**LARS LARS protein, Bos taurus**

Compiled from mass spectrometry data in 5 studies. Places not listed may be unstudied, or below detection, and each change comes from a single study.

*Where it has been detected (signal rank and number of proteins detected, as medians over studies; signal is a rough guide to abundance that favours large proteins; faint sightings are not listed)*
MDBK cells [no. 590 of 3100 (1 study)]
MDBK cells (Bos taurus with Caprine alphaherpesvirus 1) [no. 610 of 3100 (1 study)]
anterior pituitary [no. 960 of 3800 (1 study)]
oocytes [no. 510 of 840 (1 study)]
testis [no. 1500 of 4400 (1 study)]
cumulus cells [no. 1400 of 2100 (1 study)]